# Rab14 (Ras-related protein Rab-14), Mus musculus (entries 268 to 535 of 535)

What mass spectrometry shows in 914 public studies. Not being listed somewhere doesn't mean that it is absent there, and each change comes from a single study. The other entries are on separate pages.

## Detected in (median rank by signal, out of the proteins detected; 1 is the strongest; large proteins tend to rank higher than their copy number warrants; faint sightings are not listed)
- pluripotent stem cells | no. 1100 of 7000 (1 study)
- prostate | no. 760 of 3100 (2 studies, 630 to 880)
- monocytic MDSCs | no. 590 of 1900 (1 study)
- immortalized bone marrow-derived macrophages | no. 910 of 4400 (5 studies, 420 to 1400)
- heart left ventricle | no. 740 of 2900 (7 studies, 350 to 1000)
- KP-1 cells | no. 830 of 3600 (1 study)
- pelvis | no. 1100 of 6100 (1 study)
- embryo head | no. 1200 of 7400 (1 study)
- tail tendon | no. 670 of 2300 (1 study)
- iKras PDAC cells | no. 1000 of 5100 (1 study)
- Ba/F3 cells | no. 980 of 4900 (3 studies, 740 to 1100)
- naive CD8+ T cells | no. 960 of 4700 (2 studies, 930 to 1000)
- heart | no. 850 of 3500 (36 studies, middle half 580 to 1000)
- saliva | no. 740 of 2700 (1 study)
- cecum | no. 930 of 4200 (1 study)
- spermatogonia | no. 1100 of 5900 (2 studies, 1000 to 1200)
- granulosa cells | no. 820 of 3200 (1 study)
- rectus femoris muscle | no. 750 of 2700 (1 study)
- skin fibroblasts | no. 1100 of 5400 (1 study)
- rod photoreceptors | no. 470 of 1100 (1 study)
- muscle satellite cells | no. 760 of 2700 (1 study)
- naive CD4+ T cells | no. 910 of 3800 (3 studies, 660 to 920)
- reticulocytes | no. 660 of 2000 (1 study)
- middle cerebral artery | no. 480 of 1100 (1 study)
- CLU177 cells | no. 950 of 4100 (1 study)
- neocortex | no. 1100 of 5100 (1 study)
- activated splenocytes | no. 1100 of 5000 (1 study)
- NSC-34 cells | no. 1200 of 6300 (1 study)
- tendon | no. 840 of 3000 (2 studies, 780 to 900)
- small mesenteric artery | no. 510 of 1100 (1 study)
- colon tuft cells | no. 450 of 830 (1 study)
- spleen T cells | no. 900 of 3300 (1 study)
- colonic mucus | no. 610 of 1500 (1 study)
- LLC cells | no. 1200 of 5500 (1 study)
- KPK cells | no. 950 of 3700 (1 study)
- forebrain excitatory neurons | no. 1100 of 4700 (1 study)
- Purkinje cells | no. 820 of 2600 (1 study)
- cone photoreceptors | no. 540 of 1100 (1 study)
- cardiomyocytes | no. 680 of 1800 (3 studies, 500 to 940)
- skeletal muscle endothelial cells | no. 460 of 810 (1 study)
- γδT17 cells | no. 1300 of 6100 (1 study)
- Th2 cells | no. 1400 of 7200 (2 studies, 980 to 1700)
- reprogrammed hepatocytes | no. 1000 of 3800 (1 study)
- triceps brachii muscle | no. 740 of 2000 (1 study)
- jejunum | no. 1100 of 4500 (4 studies, 790 to 1900)
- primary hepatocytes | no. 1200 of 4900 (2 studies, 950 to 1400)
- sublingual gland | no. 1000 of 3900 (1 study)
- MH22a cells | no. 1300 of 6300 (1 study)
- E0771 cells | no. 1300 of 6000 (1 study)
- extensor digitorum longus muscle | no. 1000 of 3400 (2 studies, 830 to 1200)
- retinal progenitor cells | no. 1200 of 4700 (1 study)
- CGR8 cells | no. 1400 of 6000 (1 study)
- preCFU-E bone marrow progenitors | no. 1200 of 4400 (1 study)
- activated CD4+ T cells | no. 1200 of 4600 (2 studies, 1000 to 1400)
- colon (Mus musculus with Citrobacter rodentium) | no. 1200 of 4700 (1 study)
- intestinal smooth muscle | no. 560 of 960 (1 study)
- gastruloids | no. 1300 of 5000 (1 study)
- lineage-negative bone marrow cells | no. 1200 of 4000 (1 study)
- NCU10K cells | no. 1100 of 3600 (1 study)
- neural progenitor cells | no. 890 of 2400 (3 studies, 600 to 1500)
- flexor digitorum brevis muscle | no. 750 of 1700 (1 study)
- preMegE bone marrow progenitors | no. 1200 of 4200 (1 study)
- activated T cells | no. 890 of 2300 (1 study)
- T cells | no. 1400 of 5100 (4 studies, 880 to 1500)
- cornea (Mus musculus with Homo sapiens) | no. 560 of 830 (1 study)
- hepatocellular carcinoma tumor | no. 640 of 1100 (1 study)
- splenic CD4+ T cells | no. 800 of 1700 (1 study)
- aortic arch | no. 860 of 1900 (2 studies, 770 to 960)
- embryonic stem cells | no. 1400 of 4900 (26 studies, middle half 1100 to 1700)
- cochlea | no. 730 of 1300 (1 study)
- RIL-175 cells | no. 900 of 1900 (1 study)
- pancreatic epithelial cells | no. 1500 of 5400 (1 study)
- quadriceps muscle | no. 1200 of 3100 (3 studies, 1000 to 1400)
- cerebrospinal fluid | no. 930 of 1900 (3 studies, 800 to 1200)
- urine | no. 950 of 2000 (1 study)
- muscle stem cells | no. 1600 of 5900 (2 studies, 1100 to 2200)
- muscle | no. 1300 of 3500 (2 studies, 980 to 1600)
- C2C12 myoblasts | no. 910 of 1700 (1 study)
- skeletal muscle | no. 1300 of 3500 (14 studies, middle half 1100 to 1700)
- gastrocnemius muscle | no. 1300 of 3400 (5 studies, 1100 to 1400)
- ML-1 cells | no. 2000 of 7000 (1 study)
- lacrimal gland | no. 980 of 1500 (1 study)
- tibialis anterior muscle | no. 1200 of 2000 (3 studies, 1000 to 1300)
- intestinal crypts | no. 1700 of 3800 (2 studies, 700 to 2700)
- renal proximal tubule cells | no. 1300 of 2000 (1 study)
- muscle-tendon junction | no. 1700 of 3400 (1 study)
- blood plasma | no. 1600 of 2400 (1 study)
- induced regulatory T cells | no. 2100 of 3800 (1 study)
- Th17 cells | no. 2600 of 4600 (2 studies, 1400 to 3800)

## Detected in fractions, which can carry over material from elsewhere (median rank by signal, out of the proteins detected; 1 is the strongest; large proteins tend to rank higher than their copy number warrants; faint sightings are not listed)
- bone marrow-derived macrophages, phagosomes | no. 20 of 2100 (1 study)
- brain and spinal cord, myelin | no. 73 of 4400 (1 study)
- RAW264.7 cells, phagosomes | no. 68 of 2800 (1 study)
- tail tendon, soluble fraction | no. 75 of 2600 (1 study)
- B16-F1 cells, extracellular vesicles | no. 62 of 1500 (1 study)
- T-cell blasts, exosomes | no. 98 of 3100 (1 study)
- brain microvessels, microvascular fragments | no. 170 of 9100 (1 study)
- striatum synaptosomes, synaptosomes | no. 92 of 2500 (1 study)
- B16-F1R2 cells, extracellular vesicles | no. 72 of 1500 (1 study)
- B16-F10 cells, extracellular vesicles | no. 83 of 1400 (2 studies, 71 to 95)
- small intestinal epithelial cells, membranes | no. 190 of 6400 (1 study)
- cortical neuron neurites, neurites | no. 160 of 4500 (1 study)
- mesothelial cells, membranes | no. 190 of 6000 (1 study)
- E0771 LM2 cells, plasma membrane | no. 150 of 3300 (1 study)
- forebrain, integral membranes | no. 130 of 1900 (1 study)
- bone marrow, membranes | no. 280 of 8500 (1 study)
- hepatic stellate cells, membranes | no. 200 of 3900 (1 study)
- T-cell blasts, T-cell immunological synaptosomes | no. 180 of 3300 (1 study)
- cerebral cortex, cytosol | no. 290 of 8200 (1 study)
- hippocampus, cytosol | no. 290 of 7800 (1 study)
- COPI vesicles | no. 91 of 560 (1 study)
- kidney, integral membranes | no. 170 of 1700 (1 study)
- cortical neuron soma, soma | no. 310 of 5800 (1 study)
- cerebral cortex, synaptosomes | no. 320 of 6400 (2 studies, 290 to 360)
- striatum, synaptic membranes | no. 210 of 2700 (2 studies, 170 to 250)
- brain, myelin | no. 120 of 790 (4 studies, 7 to 360)
- embryonic fibroblasts, membranes | no. 260 of 3700 (1 study)
- retina, membranes | no. 220 of 2600 (2 studies, 140 to 300)
- frontal cortex, synaptosomes | no. 240 of 3000 (1 study)
- kidney, extracted fraction | no. 210 of 2300 (1 study)
- urinary bladder, integral membranes | no. 190 of 1800 (1 study)
- dermal microvascular endothelial cells, extracellular vesicles | no. 260 of 3300 (1 study)
- hippocampus, autophagic vesicles | no. 190 of 1800 (1 study)
- cerebral cortex, synaptoneurosomes | no. 330 of 5500 (2 studies, 330 to 340)
- lung, integral membranes | no. 210 of 2200 (1 study)
- spleen, integral membranes | no. 220 of 2200 (1 study)
- brown adipocytes, mitochondria | no. 280 of 3200 (1 study)
- striatum, synaptosomes | no. 450 of 7800 (1 study)
- cultured cancer cell lines, extracellular vesicles | no. 190 of 1400 (1 study)
- splenic dendritic cells, plasma membrane | no. 190 of 1400 (1 study)
- synaptosomes | no. 250 of 2300 (2 studies, 230 to 280)
- dental epithelium, nucleus | no. 240 of 2000 (1 study)
- TKE2 cells, extracellular vesicles | no. 180 of 1200 (1 study)
- splenic dendritic cells, intracellular compartment | no. 210 of 1500 (1 study)
- dental epithelium, cytoplasm | no. 150 of 790 (1 study)
- hippocampus, synaptic membranes | no. 300 of 2900 (1 study)
- prefrontal cortex, synaptic membranes | no. 300 of 3100 (1 study)
- MH-S cells, extracellular vesicles | no. 360 of 4300 (1 study)
- hippocampus, synaptosomes | no. 350 of 3900 (6 studies, 240 to 560)
- inferior colliculus, synaptosome-enriched P2 fraction | no. 390 of 4700 (1 study)
- J774 macrophages, light membranes | no. 320 of 3100 (1 study)
- lung, extracellular vesicles | no. 290 of 2600 (1 study)
- 4T1 cells, extracellular vesicles | no. 190 of 1100 (1 study)
- GT1-7 cells, light organelle pellet | no. 340 of 3500 (1 study)
- T cells, extracellular vesicles | no. 150 of 620 (1 study)
- hippocampus, FACS-sorted mossy fiber synaptosomes | no. 290 of 2400 (1 study)
- cerebellum, synaptic membranes | no. 330 of 3000 (1 study)
- brain, amyloid plaques | no. 150 of 610 (1 study)
- heart, membranes | no. 380 of 3800 (2 studies, 340 to 430)
- intestine, integral membranes | no. 280 of 1900 (1 study)
- pancreas, extracellular matrix-enriched fraction | no. 230 of 1200 (1 study)
- MIN6 cells, extracellular vesicles | no. 210 of 1100 (1 study)
- brain, membranes | no. 420 of 3900 (3 studies, 400 to 510)
- cerebral cortex, synaptic membranes | no. 220 of 1100 (1 study)
- cortical neurons, axons | no. 230 of 1100 (1 study)
- brain, synaptoneurosomes | no. 470 of 4300 (1 study)
- brown adipose tissue, mitochondria | no. 470 of 4300 (1 study)
- brain, extracellular vesicles | no. 330 of 2100 (3 studies, 150 to 590)
- primary myoblasts, cytoplasm | no. 460 of 3800 (1 study)
- K7M2 cells, extracellular vesicles | no. 200 of 700 (1 study)
- heart, integral membranes | no. 250 of 1100 (1 study)
- testis, 80S ribosomes | no. 290 of 1400 (1 study)
- cerebellar neurons, axons | no. 260 of 1100 (1 study)
- liver, cytoplasm | no. 660 of 6600 (1 study)
- Melan-A cells, extracellular vesicles | no. 240 of 830 (1 study)
- blood plasma, extracellular vesicles | no. 330 of 1500 (1 study)
- bone marrow-derived macrophages, extracellular vesicles | no. 250 of 830 (1 study)
- brain, mitochondria | no. 450 of 2700 (2 studies, 430 to 460)
- small intestine, extracellular vesicles | no. 260 of 900 (1 study)
- GT1-7 cells, mitochondria | no. 520 of 3400 (1 study)
- skeletal muscle, integral membranes | no. 290 of 1100 (1 study)
- hippocampus, P2 membrane fraction | no. 470 of 2900 (1 study)
- neocortex, polysomes | no. 420 of 2000 (1 study)
- iKras PDAC cells, OOPS organic phase | no. 500 of 2800 (1 study)
- bone marrow neutrophils, neutrophil extracellular traps | no. 660 of 4600 (1 study)
- intestinal organoids, mitochondria | no. 510 of 2700 (1 study)
- cortical neurons, membranes | no. 430 of 1900 (1 study)
- C2C12 cells, cytoplasm | no. 830 of 6900 (1 study)
- heart, mitochondria | no. 390 of 1400 (2 studies, 220 to 550)
- cortical cultures, culture medium (Mus musculus with Human alphaherpesvirus 1) | no. 560 of 2600 (1 study)
- bone marrow neutrophils, neutrophil extracellular traps (Mus musculus with SFTS virus) | no. 720 of 4200 (1 study)
- lung, insoluble fraction | no. 490 of 2000 (1 study)
- brain, synaptosomes | no. 490 of 1800 (1 study)
- hepatic stellate cells, cytosol | no. 670 of 3100 (1 study)
- heart left ventricle, soluble fraction | no. 770 of 3800 (1 study)
- cortical cultures, culture medium | no. 630 of 2500 (1 study)
- spinal cord, insoluble fraction | no. 800 of 3800 (1 study)
- neocortex, 80S ribosomes | no. 620 of 2200 (1 study)
- liver, membranes | no. 780 of 3500 (1 study)
- bone marrow-derived dendritic cells, phagosomes | no. 640 of 2300 (1 study)
- stem cells, chromatin | no. 890 of 4300 (1 study)
- astrocytes, culture medium | no. 810 of 3400 (1 study)
- brain endothelial cells, extracellular vesicles | no. 1000 of 4900 (1 study)
- lung, nuclear extract | no. 1300 of 7400 (1 study)
- liver, post-nuclear supernatant | no. 910 of 3800 (1 study)
- skeletal muscle, soluble fraction | no. 820 of 3100 (1 study)
- pancreas, soluble fraction | no. 960 of 4000 (1 study)
- kidney, nuclear extract | no. 1300 of 7200 (1 study)
- gonadal white adipocytes, culture medium | no. 1300 of 6900 (1 study)
- small intestinal epithelial cells, cytosol | no. 1200 of 4900 (1 study)
- gastrocnemius muscle, soluble fraction | no. 1100 of 4300 (1 study)
- bone marrow, cytoplasm | no. 1500 of 7300 (1 study)
- mesothelial cells, cytosol | no. 1200 of 4200 (1 study)
- embryonic stem cells, nucleus | no. 1200 of 4200 (1 study)
- C2C12 cells, nucleus | no. 1600 of 5800 (1 study)
- liver, nuclear extract | no. 1900 of 6500 (1 study)

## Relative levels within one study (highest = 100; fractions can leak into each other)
- right atrium 100, left atrium 90, right ventricle 69, left ventricle 42
- kidney 100, lung 82, spleen 33, thymus 20
- tendon 100, skeletal muscle 33, muscle-tendon junction 32
- brain 100, lung 94, stomach 71, subcutaneous white adipose tissue 69, down to skeletal muscle 18
- dorsal spinal cord 100, dorsal root ganglion 55, paw skin 48, sciatic nerve 30
- retina 100, rod photoreceptors 46, cone photoreceptors 40
- fractions of 4T1 cells: 2800 g pellet 100, large extracellular vesicles 98, blebbisomes 63, small extracellular vesicles 62, down to motile vesicles 18

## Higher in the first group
- high-fat diet vs normal chow diet [aorta arch of adult male Ldlr-/- mice]: 1.7x (n=5)
- angiotensin II infusion vs saline [aorta segments of adult male Ldlr-/- mice]: 1.8x (n=48)
- amyloid plaques of APPPS1-21 mice vs regions of non-transgenic littermates [laser-microdissected brain tissue regions of mice]: 2.1x (n=6)
- day 4 neutrophils vs day 0 progenitors, control cells [neutrophils differentiated from mouse Hoxb8 cells for 4 days vs mouse Hoxb8 cell-derived progenitors, before differentiation]: 2.2x (n=3)
- 4 weeks vs 1 week of age [kidney of C57BL/6J mice]: 1.6x (n=10)
- DEN-induced tumor vs saline-treated liver [mitochondria isolated from liver of adult C3H/HeJ mice]: 1.6x (n=8)
- DEN-induced tumor vs nontumor tissue of DEN-treated mice [mitochondria isolated from liver of adult C3H/HeJ mice]: 1.6x (n=9)
- MARCH1 overexpression vs control vector [cell-surface proteins captured from mouse M1 myeloid leukemia cells]: quantified only in MARCH1 (n=5)
- osmotic stress (sucrose 450 mosm/L, 24 h) vs control medium, both mock transfected [mouse embryonic fibroblast (MEF) cells]: 1.7x (n=5)
- postnatal day 15 vs day 10 [oocytes isolated from mouse ovaries]: 1.6x (n=6)
- beta-cell Vps41 knockout vs floxed control [pancreatic islets of female mice]: 1.6x (n=3)
- 24 h 2D culture of primary hepatocytes vs whole liver [primary hepatocytes isolated from liver of adult male C57BL/6NTac mice and 2D-cultured vs liver of adult male C57BL/6NTac mice]: 2.2x (n=8)

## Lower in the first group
- activated vs naive [primary B cells from mouse lymph nodes]: 1.8x (n=3)
- blastocyst vs full-grown oocyte [blastocysts from C57BL/6J female x PWK/PhJ male mice, cultured in vitro from 8-cell embryos vs full-grown oocytes of C57BL/6J female mice]: 2.9x (n=2)
- Rbm20 P635L knock-in vs wild type [NP-40 soluble fraction of left ventricles of 14-17 week old mice]: 1.3x (n=6)
- Rbm20 R636Q knock-in vs wild type [NP-40 soluble fraction of left ventricles of 14-17 week old mice]: 1.5x (n=6)
- LPS (6 h) vs untreated [immortalized mouse macrophages (wild type)]: 1.7x (n=3)
- LPS (24 h) vs untreated [immortalized mouse macrophages (wild type)]: 1.7x (n=3)
- LPS (6 h) vs untreated, in MARCKS knockout cells [immortalized mouse macrophages with CRISPR MARCKS knockout]: 1.7x (n=3)
- LPS (24 h) vs untreated, in MARCKS knockout cells [immortalized mouse macrophages with CRISPR MARCKS knockout]: 1.8x (n=3)
- CDAHFD vs regular chow [liver of mice]: 1.9x (n=6)
- tirapazamine-resistant subline (kept in 5 µM tirapazamine) vs parental line [mouse MH22a hepatoma cells]: 1.6x (n=3)
- 4F mini-oocytes (day 21) vs in vivo fully grown oocytes [oocyte-like cells (mini-oocytes) induced in culture from mouse embryonic stem cells vs fully grown oocytes collected from ovaries of mice]: 3.4x (n=3)
- 8F mini-oocytes (day 21) vs in vivo fully grown oocytes [oocyte-like cells (mini-oocytes) induced in culture from mouse embryonic stem cells vs fully grown oocytes collected from ovaries of mice]: 2.5x (n=3)
- BB94 vs DMSO [conditioned medium of cultured pancreatic cancer cells derived from KPCP mouse tumors]: 1.7x (n=3)

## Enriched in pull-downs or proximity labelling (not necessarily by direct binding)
- TurboID-expressing cells vs untransduced cells, both with biotin and PBS [streptavidin pull-downs of biotinylated proteins from BV-2 mouse microglia expressing TurboID alone vs streptavidin pull-downs of biotinylated proteins from untransduced BV-2 mouse microglia]: 5.8x (n=3)
- CD5-OST pull-down vs wild-type control pull-down, not stimulated [Strep-Tactin pull-downs from short-term expanded primary CD4+ T cells of mice]: 4.9x (n=3)
- CD5-OST pull-down vs wild-type control pull-down, anti-CD3 and anti-CD4 stimulation for 300 s [Strep-Tactin pull-downs from short-term expanded primary CD4+ T cells of mice]: 7.4x (n=3)
- CD5-OST pull-down vs wild-type control pull-down, pervanadate for 300 s [Strep-Tactin pull-downs from short-term expanded primary CD4+ T cells of mice]: 5.4x (n=3)
- DBT antibody IP vs IgG IP, wild-type mice [anti-DBT immunoprecipitates from heart lysates of mice]: 2.4x (n=3)
- APEX2 labeling vs APEX2-negative control [streptavidin pull-downs from medial forebrain bundle of adult mice with APEX2 expressed in dopaminergic neurons]: 3x (n=4)
- APEX2 labeling vs APEX2-negative control [streptavidin pull-downs from ventral midbrain of adult mice with APEX2 expressed in dopaminergic neurons]: 5.4x (n=4)

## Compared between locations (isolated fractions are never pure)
- MoVes vs small EVs [extracellular vesicles from mouse 4T1 breast cancer cells]: 3x lower (n=3)
- MoVes vs large EVs [extracellular vesicles from mouse 4T1 breast cancer cells]: 6.2x lower (n=3)
- amyloid plaques vs adjacent tissue, in APPPS1-21 mice [laser-microdissected brain tissue regions of mice]: 1.8x higher (n=6)
- brain capillary fraction vs whole brain lysate [Mus musculus]: 3.5x lower (n=4)
- dorsal spinal cord vs dorsal root ganglia [Mus musculus]: 1.8x higher (n=6)
- crypt region (Paneth cell-enriched) vs smooth muscle [laser-capture microdissected regions of mouse small intestine]: 2.2x higher (n=3)
- kidney vs liver, ZT4 [Mus musculus nuclear extract]: 1.8x higher (n=3)
- left atrium vs left ventricle [heart tissue of mice]: 2.2x higher (n=3)
- liver vs kidney [Mus musculus]: 1.6x lower (n=4)
- pericentric heterochromatin vs whole nuclei, liver [Mus musculus liver]: quantified only in liver nuclei (n=3)
- liver vs brain [Mus musculus]: 1.5x lower (n=2)
- lung vs liver, ZT7 [Mus musculus nuclear extract]: 2.3x higher (n=3)
- nucleus vs whole cell input [mouse neural stem cells]: 1.9x lower (n=4)
- nucleus vs cytosol [mouse neural stem cells]: 2x lower (n=4)
- TIS vs parental cell lysate [Mus musculus T-cell blasts]: 9.5x higher (n=3)
- exosomes vs parental cell lysate [Mus musculus T-cell blasts]: 27x higher (n=3)
- TIS vs parental cell lysate [Mus musculus T-cell blasts]: 6.4x higher (n=3)
- exosomes vs parental cell lysate [Mus musculus T-cell blasts]: 25x higher (n=3)
- tendon vs central muscle [soleus muscle of mice, dissected into parts]: 2.9x higher (n=4)
- tendon vs muscle-tendon junction [soleus muscle of mice, dissected into parts]: 3.2x higher (n=4)
- thymus vs spleen [Mus musculus]: 1.8x lower (n=3)

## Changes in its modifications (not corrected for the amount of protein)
- S180 phosphorylation (Q91V41): HBSS starvation (1 h) vs fed DMEM, in ULK1-re-expressing cells [ULK1/ULK2 double knockout mouse embryonic fibroblasts]: 1.6x higher (n=5)
- S180 phosphorylation (Q91V41): human ULK1 re-expression vs vector control, both starved in HBSS [ULK1/ULK2 double knockout mouse embryonic fibroblasts]: 2.3x higher (n=5)
- Y6 phosphotyrosine (Q91V41): Fgfr2 lacking exon 18 vs full-length Fgfr2 [mouse NMuMG mammary epithelial cells stably expressing the indicated construct]: 2.3x lower (n=3)